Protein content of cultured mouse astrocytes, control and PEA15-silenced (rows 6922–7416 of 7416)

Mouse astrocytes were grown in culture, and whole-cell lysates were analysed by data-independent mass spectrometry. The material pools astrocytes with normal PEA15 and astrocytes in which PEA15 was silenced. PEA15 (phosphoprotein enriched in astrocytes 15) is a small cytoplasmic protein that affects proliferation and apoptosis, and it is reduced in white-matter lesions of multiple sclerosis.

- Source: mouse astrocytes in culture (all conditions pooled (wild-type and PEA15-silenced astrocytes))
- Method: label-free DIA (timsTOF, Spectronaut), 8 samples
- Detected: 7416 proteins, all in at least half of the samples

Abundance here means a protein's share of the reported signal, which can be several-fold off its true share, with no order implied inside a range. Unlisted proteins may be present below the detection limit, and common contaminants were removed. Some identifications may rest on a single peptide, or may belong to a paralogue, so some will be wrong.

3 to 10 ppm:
- Abhd3 [Q91ZH7]
- Abl2 [Q4JIM5]
- Acot6 [Q32Q92]
- Actr3b [Q641P0]
- Adam8 [Q05910]
- Adgrb1 [Q3UHD1]
- Adra2a [Q01338]
- Aftph [Q80WT5]
- Agtrap [Q9WVK0]
- Alox5 [P48999]
- Anapc11 [Q9CPX9]
- Anapc16 [Q9CPV2]
- Anln [Q8K298]
- Ap1g2 [O88512]
- Ap4e1 [Q80V94]
- Arap3 [Q8R5G7]
- Arhgap23 [Q69ZH9]
- Ark2n [Q8BH50]
- Arl13b [Q640N2]
- Arl2bp [Q9D385]
- Asnsd1 [Q8BFS9]
- Aste1 [Q8BIR2]
- Atf2 [P16951]
- Atg2a [Q6P4T0]
- Atp2a3 [Q64518]
- Atp6v0d2 [Q80SY3]
- Atp7b [Q64446]
- Aven [Q9D9K3]
- Bace2 [Q9JL18]
- Bcap29 [Q61334]
- Bod1l [E9Q6J5]
- Bsdc1 [Q80Y55]
- Btbd9 [Q8C726]
- Cables1 [Q9ESJ1]
- Cacul1 [Q8R0X2]
- Camk4 [P08414]
- Card9 [A2AIV8]
- Casp2 [P29594]
- Cbx4 [O55187]
- Ccdc126 [Q8BIS8]
- Ccdc86 [Q9JJ89]
- Ccdc88b [Q4QRL3]
- Ccnb1 [P24860]
- Ccnd3 [P30282]
- Cd200r5 [Q8BTP3]
- Cd22 [P35329]
- Cdip1 [Q9DB75]
- Cdk16 [Q04735]
- Cep55 [Q8BT07]
- Cep97 [Q9CZ62]
- Cerk [Q8K4Q7]
- Chd2 [E9PZM4]
- Chtop [Q9CY57]
- Cir1 [Q9DA19]
- Cmtm5 [Q9D6G9]
- Cntrl [A2AL36]
- COA4 [Q8BT51]
- Col11a1 [Q61245]
- Col5a2 [Q3U962]
- Col6a2 [Q02788]
- Coprs [Q9CQ13]
- Cox6b2 [Q80ZN9]
- Crybg3 [Q80W49]
- Dbr1 [Q923B1]
- Dhx40 [Q6PE54]
- Dlg4 [Q62108]
- Dmwd [Q08274]
- Dnaaf19 [Q9D9P2]
- Dnajc25 [A2ALW5]
- Dnal1 [Q05A62]
- Dnm1 [P39053]
- Dpf3 [P58269]
- Dpm3 [Q9D1Q4]
- Dusp23 [Q6NT99]
- Eapp [Q5BU09]
- Echdc3 [Q9D7J9]
- Eeig2 [Q8BQS4]
- Efemp2 [Q9WVJ9]
- Elavl3 [Q60900]
- Erf [P70459]
- Eva1b [Q8K2Y3]
- Faap100 [A2ACJ2]
- Fadd [Q61160]
- Fam107a [Q78TU8]
- Fam193a [Q8CGI1]
- Fam210b [Q9D8B6]
- Fam241a [Q9CZL2]
- Fbxl4 [Q8BH70]
- Fbxo9 [Q8BK06]
- Fbxw5 [Q9QXW2]
- Fer [P70451]
- Fez2 [Q6TYB5]
- Fgfr1op2 [Q9CRA9]
- Fitm2 [P59266]
- Fli1 [P26323]
- Fmo1 [P50285]
- Foxo1 [Q9R1E0]
- Galnt10 [Q6P9S7]
- Gdpd4 [Q3TT99]
- Gmeb2 [P58929]
- Gpatch8 [A2A6A1]
- Gpc6 [Q9R087]
- Gprasp1 [Q5U4C1]
- Gprasp2 [Q8BUY8]
- Gtpbp6 [Q3U6U5]
- Habp4 [Q9JKS5]
- Haus2 [Q9CQS9]
- Hlcs [Q920N2]
- Hmga2 [P52927]
- Hmgn2 [P09602]
- Hnmt [Q91VF2]
- Ibtk [Q6ZPR6]
- Icmt [Q9EQK7]
- Ifrd1 [P19182]
- Il1rap [Q61730]
- Itfg2 [Q91WI7]
- Kansl3 [A2RSY1]
- Kcmf1 [Q80UY2]
- Kctd2 [Q8CEZ0]
- Kctd3 [Q8BFX3]
- Kiaa0513 [Q8R0A7]
- Kif11 [Q6P9P6]
- Klhl13 [Q80TF4]
- Kmt2b [O08550]
- Kntc1 [Q8C3Y4]
- Krr1 [Q8BGA5]
- Lmo4 [P61969]
- Loxl3 [Q9Z175]
- Lpin2 [Q99PI5]
- Lrp4 [Q8VI56]
- Luzp2 [Q8BGY3]
- Lzts3 [A2AHG0]
- Madd [Q80U28]
- Malt1 [Q2TBA3]
- Map2k3 [O09110]
- Map4k2 [Q61161]
- Map9 [Q3TRR0]
- Mark1 [Q8VHJ5]
- Mcfd2 [Q8K5B2]
- Med26 [Q7TN02]
- Megf8 [P60882]
- Meltf [Q9R0R1]
- Mettl14 [Q3UIK4]
- Mical3 [Q8CJ19]
- Mnd1 [Q8K396]
- Mnt [O08789]
- Mocs1 [Q5RKZ7]
- Mpc1 [P63030]
- Mpg [Q04841]
- Mrpl52 [Q9D0Y8]
- Mthfd2 [P18155]
- Mtif3 [Q9CZD5]
- Mtnap1 [Q6PIX9]
- Mtnd4l [P03903]
- Mtnd5 [P03921]
- Mxra7 [Q9CZH7]
- Myo5b [P21271]
- Nab1 [Q61122]
- Ndufa3 [Q9CQ91]
- Neil2 [Q6R2P8]
- Nek5 [Q7TSC3]
- Nemf [Q8CCP0]
- Neurl4 [Q5NCX5]
- Nfya [P23708]
- Nhej1 [Q3KNJ2]
- Nhlrc1 [Q8BR37]
- Nol7 [Q9D7Z3]
- Nsd3 [Q6P2L6]
- Nsmce3 [Q9CPR8]
- Nsun5 [Q8K4F6]
- Ntaq1 [Q80WB5]
- Ntrk3 [Q6VNS1]
- Nxt2 [Q3UNA4]
- Odad1 [Q3UX62]
- Orai2 [Q8BH10]
- Orc3 [Q9JK30]
- Otub2 [Q9CQX0]
- Paxip1 [Q6NZQ4]
- Pcsk1n [Q9QXV0]
- Pde4d [Q01063]
- Pex26 [Q8BGI5]
- Phf10 [Q9D8M7]
- Pip5k1c [O70161]
- Plekhh3 [Q8VCE9]
- Plekho1 [Q9JIY0]
- Pnpo [Q91XF0]
- Poc1a [Q8JZX3]
- Poc1b [Q8BHD1]
- Pole [Q9WVF7]
- Pole4 [Q9CQ36]
- Poll [Q9QXE2]
- Polr1g [Q76KJ5]
- Polr1h [Q791N7]
- Pou2f1 [P25425]
- Prickle2 [Q80Y24]
- Prkx [Q922R0]
- Prmt9 [Q3U3W5]
- Psd3 [Q2PFD7]
- Pstpip1 [P97814]
- Ptcd1 [Q8C2E4]
- Ptn [P63089]
- Pxdn [Q3UQ28]
- Pycr1 [Q922W5]
- Q3TTL0 – Uncharacterized protein C3orf38 homolog
- Q80WR5 – UPF0688 protein C1orf174 homolog
- Q9CWU4 – UPF0690 protein C1orf52 homolog
- Q9D9H8 – Mitochondrial protein C2orf69 homolog
- Ralgps2 [Q9ERD6]
- Ranbp6 [Q8BIV3]
- Rbl1 [Q64701]
- Rcan3 [Q9JKK0]
- Recql [Q9Z129]
- Reep2 [Q8VCD6]
- Rere [Q80TZ9]
- Rexo4 [Q6PAQ4]
- Rgcc [Q9DBX1]
- Rgs14 [P97492]
- Rpf2 [Q9JJ80]
- Rragb [Q6NTA4]
- Rtn2 [O70622]
- Rusc2 [Q80U22]
- Serping1 [P97290]
- Sfswap [Q3USH5]
- Sh3rf1 [Q69ZI1]
- Slain2 [Q8CI08]
- Slc15a2 [Q9ES07]
- Slc17a5 [Q8BN82]
- Slc26a11 [Q80ZD3]
- Slc2a12 [Q8BFW9]
- Slc2a13 [Q3UHK1]
- Slc2a4 [P14142]
- Slc35a3 [Q8R1T4]
- Slc39a12 [Q5FWH7]
- Slc7a5 [Q9Z127]
- Smap [Q9R0P4]
- Sncg [Q9Z0F7]
- Snx16 [Q8C080]
- Sp100 [O35892]
- Sp2 [Q9D2H6]
- Spon1 [Q8VCC9]
- Spop [Q6ZWS8]
- Ss18 [Q62280]
- Stmp1 [P0DP99]
- Suds3 [Q8BR65]
- Sulf2 [Q8CFG0]
- Sumo2 [P61957]
- Syngr2 [O55101]
- Tceal5 [Q8CCT4]
- Tcp11 [Q01755]
- Tfdp1 [Q08639]
- Tfpt [Q3U1J1]
- Tgfbr1 [Q64729]
- Thra [P63058]
- Thsd1 [Q9JM61]
- Tifa [Q793I8]
- Timp3 [P39876]
- Tinf2 [Q9QXG9]
- Tm7sf2 [Q71KT5]
- Tmem176b [Q9R1Q6]
- Tmem263 [Q9DAM7]
- Tmem87b [Q8BKU8]
- Tnrc18 [Q80WC3]
- Tnrc6a [Q3UHK8]
- Tpx2 [A2APB8]
- Trim24 [Q64127]
- Trim37 [Q6PCX9]
- Trim62 [Q80V85]
- Twsg1 [Q9EP52]
- Txlng [Q8BHN1]
- U2af1l4 [Q8BGJ9]
- Usf2 [Q64705]
- Usp21 [Q9QZL6]
- Usp45 [Q8K387]
- Usp46 [P62069]
- Vps54 [Q5SPW0]
- Wdr3 [Q8BHB4]
- Wdr89 [Q9D0R9]
- Wipi1 [Q8R3E3]
- Wnk2 [Q3UH66]
- Yju2 [Q9D6J3]
- Zfp36l1 [P23950]
- Zfp37 [P17141]
- Zfp91 [Q62511]
- Zfx [P17012]
- Znf131 [Q8K3J5]
- Znf143 [O70230]
- Znf148 [Q61624]
- Znf24 [Q91VN1]
- Znf462 [B1AWL2]
- Znf521 [Q6KAS7]
- Znf668 [Q8K2R5]
- Znf687 [Q9D2D7]
- Znf771 [Q8BJ90]

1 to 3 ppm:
- Acd [Q5EE38]
- Adck2 [Q6NSR3]
- Adprm [Q99KS6]
- Aptx [Q7TQC5]
- B9d2 [Q3UK10]
- Bcat1 [P24288]
- Bcl7b [Q921K9]
- Borcs8 [Q9D6Y4]
- Ca8 [P28651]
- Calml4 [Q91WQ9]
- Camkmt [Q3U2J5]
- Cavin2 [Q63918]
- Cbarp [Q66L44]
- Ccdc65 [Q8VHI7]
- Ccndbp1 [Q3TVC7]
- Ccnl2 [Q9JJA7]
- Cdk13 [Q69ZA1]
- Cdr2l [A2A6T1]
- Cemip [Q8BI06]
- Cenpt [Q3TJM4]
- Cep85l [A0A1W2P884]
- Cib1 [Q9Z0F4]
- Col5a1 [O88207]
- Cx3cl1 [O35188]
- Cyb5r4 [Q3TDX8]
- D17h6s53e [Q9Z1R4]
- Ddit3 [P35639]
- Dennd4b [Q3U1Y4]
- Dgkq [Q6P5E8]
- Dvl1 [P51141]
- Ebag9 [Q9D0V7]
- Eif2ak3 [Q9Z2B5]
- Ell [O08856]
- Elmod3 [Q91YP6]
- Fam89b [Q9QUI1]
- Fan1 [Q69ZT1]
- Flywch2 [Q9CQE9]
- Folr1 [P35846]
- Fpgs [P48760]
- Gem [P55041]
- Gng11 [P61953]
- Gorab [Q8BRM2]
- Gpt [Q8QZR5]
- Helz2 [E9QAM5]
- Herpud2 [Q9JJC9]
- Hif1an [Q8BLR9]
- Hltf [Q6PCN7]
- Hmgn3 [Q9DCB1]
- Hook2 [Q7TMK6]
- Htra1 [Q9R118]
- Incenp [Q9WU62]
- Inpp4b [Q6P1Y8]
- Itgb3 [O54890]
- Jmjd1c [Q69ZK6]
- Katnip [Q8C753]
- Kcnd1 [Q03719]
- Kiaa1549 [Q68FD9]
- Kif22 [Q3V300]
- Kif23 [E9Q5G3]
- Klhl29 [Q80T74]
- Klhl7 [Q8BUL5]
- Kmt2a [P55200]
- Lage3 [Q9CR70]
- Lin54 [Q571G4]
- Llph [Q9D945]
- Lmtk3 [Q5XJV6]
- Lsm7 [Q9CQQ8]
- Mak [Q04859]
- Manea [Q6NXH2]
- Map3k6 [Q9WTR2]
- Mcoln1 [Q99J21]
- Med28 [Q920D3]
- Mef2a/Mef2d/Mef2c [Q60929]
- Mgat4b [Q812F8]
- Mphosph10 [Q810V0]
- Mpzl1 [Q3TEW6]
- Mrps16 [Q9CPX7]
- Mrs2 [Q5NCE8]
- Mterf4 [Q8BVN4]
- Nbeal2 [Q6ZQA0]
- Ncapd3 [Q6ZQK0]
- Necap1 [Q9CR95]
- Nkrf [Q8BY02]
- Nme5 [Q99MH5]
- Nrde2 [Q80XC6]
- Nsd2 [Q8BVE8]
- Nudt13 [Q8JZU0]
- Nuf2 [Q99P69]
- Ogfrl1 [Q8VE52]
- Otx1 [P80205]
- P2ry1 [P49650]
- Paat [Q9D2Q3]
- Pask [Q8CEE6]
- Pecr [Q99MZ7]
- Pex16 [Q91XC9]
- Pggt1b [Q8BUY9]
- Phf20l1 [Q8CCJ9]
- Phf8 [Q80TJ7]
- Pigb [Q9JJQ0]
- Poc5 [Q9DBS8]
- Pold4 [Q9CWP8]
- Polr3e [Q9CZT4]
- Ppp1r13b [Q62415]
- Prkn [Q9WVS6]
- Prmt6 [Q6NZB1]
- Pyroxd1 [Q3TMV7]
- Q9CQ90 – Uncharacterized protein C9orf85 homolog
- Rab5if [Q9CQT9]
- Rbm34 [Q8C5L7]
- Rbm43 [Q99J64]
- Rbpms2 [Q8VC52]
- Rc3h2 [P0C090]
- Rcan1 [Q9JHG6]
- Rfxap [Q8VCG9]
- Rnf181 [Q9CY62]
- Rpf1 [Q7TND5]
- Rpl37 [Q9D823]
- Rwdd2b [Q99M03]
- Sanbr [Q68FF0]
- Saysd1 [Q8K190]
- Sclt1 [G5E861]
- Sdhaf1 [Q3U276]
- Senp2 [Q91ZX6]
- Sgcb [P82349]
- Slc19a1 [P41438]
- Slc26a6 [Q8CIW6]
- Slc2a3 [P32037]
- Slco2b1 [Q8BXB6]
- Snph [Q80U23]
- Sod3 [O09164]
- Spry2 [Q9QXV8]
- Ss18l1 [Q8BW22]
- Ssh2 [Q5SW75]
- Ssr2 [Q9CPW5]
- Stox2 [Q499E5]
- Tbp [P29037]
- Tcn2 [O88968]
- Tfdp2 [Q64163]
- Tm2d2 [Q8R0I4]
- Tma16 [Q9CR02]
- Tma7 [Q8K003]
- Tmbim1 [Q8BJZ3]
- Tmem259 [Q8CIV2]
- Tnfaip2 [Q61333]
- Traf3ip1 [Q149C2]
- Trim68 [Q8K243]
- Tspan31 [Q9CQ88]
- Ttc33 [Q9D6K7]
- Tti2 [Q8BGV4]
- Tvp23b [Q9D8T4]
- Txlnb [Q8VBT1]
- Tysnd1 [Q9DBA6]
- Ubiad1 [Q9DC60]
- Uqcc4 [Q6RUT7]
- Usp13 [Q5BKP2]
- Usp33 [Q8R5K2]
- Utp3 [Q9JI13]
- Vash1 [Q8C1W1]
- Vma12 [Q5SYH2]
- Wasf3 [Q8VHI6]
- Wdr46 [Q9Z0H1]
- Yipf6 [Q8BR70]
- Zbtb7a [O88939]
- Zcrb1 [Q9CZ96]
- Znf276 [Q8CE64]
- Znf865 [Q3U3I9]

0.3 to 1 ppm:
- Adcy7 [P51829]
- Adipor1 [Q91VH1]
- Angptl2 [Q9R045]
- Bhlhe41 [Q99PV5]
- Cd34 [Q64314]
- Cep68 [Q8C0D9]
- Cox7c [P17665]
- Cspg5 [Q71M36]
- Daxx [O35613]
- Dgka [O88673]
- Dgkd [E9PUQ8]
- Ecrg4 [Q99LS0]
- Emc9 [Q9DB76]
- Ess2 [O70279]
- Igsf3 [Q6ZQA6]
- Ino80c [Q8BHA0]
- Mrpl54 [Q9CPW3]
- Nfkbie [O54910]
- Pard6g [Q9JK84]
- Polr2m [Q6P6I6]
- Rell1 [Q8K2J7]
- Sac3d1 [A6H687]
- Smyd2 [Q8R5A0]
- Swsap1 [Q8VCI7]
- Tepsin [Q3U3N6]
- Tmem39b [Q810L4]
- Ttpa [Q8BWP5]
- Wbp1l [Q8BGW2]
- Zfp292 [Q9Z2U2]
- Zmynd11 [Q8R5C8]
- Znf106 [O88466]
- Znf316 [Q6PGE4]

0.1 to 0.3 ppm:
- Cyba [Q61462]
- Fam174a [Q9D3L0]
- Gemin7 [Q9CWY4]
- mt-Co3 [P00416]